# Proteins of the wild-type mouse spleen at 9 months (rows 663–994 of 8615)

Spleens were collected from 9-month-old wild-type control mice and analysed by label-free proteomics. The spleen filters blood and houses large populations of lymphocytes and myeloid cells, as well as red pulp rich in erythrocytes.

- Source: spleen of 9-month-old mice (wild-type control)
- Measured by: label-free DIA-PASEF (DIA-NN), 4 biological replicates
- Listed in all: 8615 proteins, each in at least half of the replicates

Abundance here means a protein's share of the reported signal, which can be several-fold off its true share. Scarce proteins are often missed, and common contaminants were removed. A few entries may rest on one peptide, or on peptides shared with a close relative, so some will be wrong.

Rank	Gene name	Abundance (%)
663	Tcerg1	0.031
664	Gars1	0.031
665	Pf4	0.031
666	Cp	0.031
667	Srsf5	0.03
668	Nrdc	0.03
669	Uqcrfs1	0.03
670	Arhgap1	0.03
671	Rpl10	0.03
672	Farsb	0.03
673	Dpp3	0.03
674	Vdac1	0.03
675	Glb1	0.03
676	Slc25a3	0.03
677	Rpl19	0.03
678	Plcd1	0.03
679	Mapk14	0.03
680	Nup85	0.03
681	Arhgap25	0.03
682	Eci1	0.03
683	Por	0.03
684	Ddx1	0.03
685	Ndufs1	0.03
686	Smarcc2	0.03
687	Rsu1	0.03
688	Sumo2	0.03
689	Itgad	0.03
690	Gstt1	0.03
691	Ak3	0.03
692	Nop56	0.03
693	Yars1	0.03
694	Acot2	0.03
695	Ide	0.03
696	Cd47	0.03
697	Adh5	0.03
698	Mars1	0.029
699	Mybbp1a	0.029
700	Sub1	0.029
701	Idh3a	0.029
702	Tbca	0.029
703	Slc25a11	0.029
704	Psmb10	0.029
705	Ehd4	0.029
706	Ssrp1	0.029
707	Copg1	0.029
708	Rps5	0.029
709	Ywhab	0.029
710	Hp1bp3	0.029
711	Col6a1	0.029
712	Smc1a	0.029
713	Clint1	0.029
714	Txndc17	0.029
715	Uso1	0.029
716	Sf3a1	0.029
717	Isyna1	0.029
718	Rpl21	0.029
719	Sod2	0.029
720	Ywhah	0.029
721	Aars1	0.029
722	Rtcb	0.029
723	Acadvl	0.029
724	Ubtf	0.029
725	Tcof1	0.029
726	Cyfip1	0.028
727	Ilf3	0.028
728	Txnl1	0.028
729	Tapbp	0.028
730	Rpl35a	0.028
731	Acp5	0.028
732	Tfrc	0.028
733	Vwf	0.028
734	Smarca5	0.028
735	Ugp2	0.028
736	Svil	0.028
737	Pml	0.028
738	Ptpn11	0.028
739	Rab1b	0.028
740	Dnpep	0.028
741	Rpl24	0.027
742	Eea1	0.027
743	Smchd1	0.027
744	Dld	0.027
745	Rpl23	0.027
746	Rps7	0.027
747	Ranbp2	0.027
748	Cbx3	0.027
749	Eif2s3x	0.027
750	Acadm	0.027
751	Tars1	0.027
752	Ipo5	0.027
753	Lpp	0.027
754	Arl8b	0.027
755	Q9CY06	0.027
756	Prrc2c	0.027
757	Itgal	0.027
758	Atp6v1b2	0.027
759	Stk4	0.027
760	Uqcrc2	0.027
761	Cox4i1	0.027
762	Eif5	0.027
763	Gvin1	0.027
764	Anxa11	0.027
765	Snrpn	0.027
766	Elmo1	0.027
767	Alyref	0.027
768	Uchl3	0.026
769	Actbl2	0.026
770	Jchain	0.026
771	Suclg2	0.026
772	Itgb3	0.026
773	Eif4h	0.026
774	Ehd2	0.026
775	Plek	0.026
776	Cd44	0.026
777	Cd36	0.026
778	Cycs	0.026
779	Gusb	0.026
780	Niban1	0.026
781	Mtdh	0.026
782	Prep	0.026
783	Erap1	0.026
784	Utrn	0.026
785	Ap2m1	0.026
786	Sfn	0.026
787	Erp44	0.026
788	Dek	0.026
789	Twf2	0.026
790	Nop58	0.026
791	Lrrc59	0.026
792	Ruvbl1	0.026
793	Fkbp3	0.026
794	Eif2s1	0.026
795	Sorbs1	0.026
796	U2af2	0.025
797	Psma5	0.025
798	Srrt	0.025
799	Capza1	0.025
800	Capns1	0.025
801	Ptprcap	0.025
802	Gatd3	0.025
803	Fyb1	0.025
804	Map3k19	0.025
805	Psmd5	0.025
806	Cmpk2	0.025
807	Palld	0.025
808	Akr1b10	0.025
809	Psma3	0.025
810	Cnp	0.025
811	Mpo	0.025
812	Ola1	0.025
813	Pdcd4	0.025
814	Anxa7	0.025
815	Serpinh1	0.025
816	Nnt	0.025
817	Ppp1r7	0.025
818	Acads	0.025
819	Psmc3	0.025
820	Vav1	0.025
821	Cnpy2	0.025
822	Psmc5	0.025
823	Abce1	0.025
824	Ranbp1	0.025
825	Asl	0.025
826	Kif5b	0.025
827	Mcm7	0.025
828	S100a10	0.025
829	Acp1	0.025
830	Psma4	0.024
831	Vps29	0.024
832	Eif4a3	0.024
833	Septin11	0.024
834	Nono	0.024
835	Dctn1	0.024
836	Rasa3	0.024
837	Serpinb9	0.024
838	Ppp3ca	0.024
839	Dync1li1	0.024
840	Hnrnpdl	0.024
841	Manf	0.024
842	Tpd52l2	0.024
843	H2-Q10	0.024
844	Tcea1	0.024
845	Ppid	0.024
846	Eml4	0.024
847	Trnt1	0.024
848	Hnrnpr	0.024
849	Acat1	0.024
850	Mical1	0.024
851	Hmgcs2	0.024
852	Alox12	0.024
853	Aifm1	0.024
854	Ctsh	0.024
855	St13	0.024
856	Pcbp2	0.024
857	Ddx46	0.024
858	Gfus	0.024
859	Pmm2	0.024
860	Arhgap45	0.024
861	Gspt1	0.024
862	Srrm2	0.024
863	Cnn1	0.024
864	Mcm5	0.024
865	Nedd4	0.023
866	Mthfd1l	0.023
867	Pitrm1	0.023
868	Ruvbl2	0.023
869	Clic4	0.023
870	Dlst	0.023
871	Gna13	0.023
872	Eef1b	0.023
873	Pfkl	0.023
874	Rab5b	0.023
875	Pyhin1	0.023
876	Cltb	0.023
877	Me2	0.023
878	Top1	0.023
879	Ppp1r18	0.023
880	Pals2	0.023
881	Impdh2	0.023
882	Ndufs2	0.023
883	Cab39	0.023
884	S100a4	0.023
885	Aldh6a1	0.023
886	Snrpa1	0.023
887	Nap1l4	0.023
888	Npl	0.023
889	H6pd	0.023
890	Bub3	0.023
891	Rbm8a	0.023
892	Ssr1	0.023
893	Vps4b	0.023
894	Etfdh	0.022
895	Gpd1l	0.022
896	Ppp2ca	0.022
897	Dnajb11	0.022
898	Eps15l1	0.022
899	Cnn2	0.022
900	Ubqln1	0.022
901	Rpl13a	0.022
902	Tubb1	0.022
903	Snx1	0.022
904	Rpl11	0.022
905	Pnn	0.022
906	Cox6b1	0.022
907	Fabp4	0.022
908	Cpt2	0.022
909	Mrc1	0.022
910	Skp1	0.022
911	Dnm1l	0.022
912	Igkv10-96	0.022
913	Lonp1	0.022
914	Aldh1l1	0.022
915	Rigi	0.022
916	Dpysl3	0.022
917	Bsg	0.022
918	Eml2	0.022
919	Fermt2	0.022
920	Opa1	0.022
921	Mcm2	0.022
922	Sumo1	0.022
923	Iars2	0.022
924	Psmb2	0.022
925	Nans	0.022
926	Tpd52	0.022
927	Wars1	0.022
928	Ahsa1	0.022
929	Thop1	0.022
930	Cavin1	0.022
931	Rpl22	0.022
932	Luc7l2	0.022
933	Pcca	0.022
934	Pqbp1	0.021
935	Pygl	0.021
936	Snu13	0.021
937	Cmbl	0.021
938	Ivd	0.021
939	Cast	0.021
940	Tmx3	0.021
941	S100a13	0.021
942	Psmd13	0.021
943	Atxn2l	0.021
944	Mndal	0.021
945	Dnmt1	0.021
946	Eif3f	0.021
947	Serpina1b	0.021
948	Pdlim7	0.021
949	Ddx6	0.021
950	Eif3d	0.021
951	Acss1	0.021
952	Hsd17b11	0.021
953	Rbm14	0.021
954	Mcm3	0.021
955	Mat2a	0.021
956	Tma7	0.021
957	Crkl	0.021
958	Rpl30	0.021
959	Hm13	0.021
960	Cstf2	0.021
961	Eif5b	0.021
962	Rbm25	0.021
963	Pitpna	0.021
964	Sart1	0.021
965	Plaa	0.021
966	Banf1	0.021
967	Psma6	0.021
968	Ppie	0.021
969	Rpl9	0.021
970	Cd68	0.021
971	Acad9	0.021
972	Prpf19	0.021
973	Spag9	0.021
974	Ptbp3	0.021
975	Ces1d	0.021
976	Huwe1	0.021
977	Pds5a	0.021
978	Xdh	0.021
979	Usp7	0.021
980	Afg2a	0.021
981	Snrnp70	0.021
982	Pdlim5	0.021
983	Krt18	0.02
984	Raly	0.02
985	Ptk2b	0.02
986	Lamp2	0.02
987	Nudt21	0.02
988	B2m	0.02
989	Hmbs	0.02
990	Man2a1	0.02
991	Smc3	0.02
992	Rangap1	0.02
993	Pafah1b1	0.02
994	Ewsr1	0.02